Title: YEATS2 (Uncharacterized protein), Gallus gallus [A0A1D5NX41]

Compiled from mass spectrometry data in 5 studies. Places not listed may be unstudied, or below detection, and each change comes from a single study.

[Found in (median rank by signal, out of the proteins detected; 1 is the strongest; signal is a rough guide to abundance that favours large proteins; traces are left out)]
- liver	rank 1500 of 5300 (1 study)
- DT40 cells	rank 3200 of 6100 (1 study)
- bursa of Fabricius (Gallus gallus with Reticuloendotheliosis virus)	rank 3600 of 5600 (1 study)
- chondrogenic micromass culture	rank 3800 of 5900 (1 study)

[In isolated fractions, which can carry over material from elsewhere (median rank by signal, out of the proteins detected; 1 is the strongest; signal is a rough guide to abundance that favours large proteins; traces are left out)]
- DT40 cells, chromatin	rank 1700 of 5700 (1 study)

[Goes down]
- day 15 vs day 1 of chondrogenic culture [chondrogenic micromass cultures from chicken embryonic limb bud chondroprogenitor cells]: 6.5x (n=3)
- day 6 vs day 1 of chondrogenic culture [chondrogenic micromass cultures from chicken embryonic limb bud chondroprogenitor cells]: 2.9x (n=3)

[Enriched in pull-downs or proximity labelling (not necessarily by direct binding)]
- anti-GFP pull-down of PCM1-GFP vs IgG control pull-down [pull-downs of centriolar satellites from sucrose gradient fractions of chicken DT40 cells expressing PCM1-GFP]: quantified only in anti-GFP PCM1 (n=5)
- anti-GFP pull-down of PCM1-GFP vs IgG control pull-down, in CEP152 knockout cells [pull-downs of centriolar satellites from sucrose gradient fractions of chicken CEP152 knockout DT40 cells expressing PCM1-GFP]: quantified only in anti-GFP PCM1 (n=3)